**Trypanosoma cruzi C4B63_42g60, Putative amastin**

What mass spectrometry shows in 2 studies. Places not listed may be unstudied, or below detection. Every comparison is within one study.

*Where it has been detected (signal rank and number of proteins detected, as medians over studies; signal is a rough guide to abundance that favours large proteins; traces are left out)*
trypomastigotes	no. 960 of 2300 (1 study)
cultured cells (Trypanosoma cruzi with Rattus norvegicus)	no. 1400 of 3100 (1 study)
cultured cells	no. 1600 of 3200 (1 study)

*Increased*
metacyclic trypomastigotes vs epimastigotes, in Trypanosoma cruzi Sylvio X10 metacyclic trypomastigotes purified from culture vs Trypanosoma cruzi Sylvio X10 epimastigotes from axenic culture: 4.6× (n=4)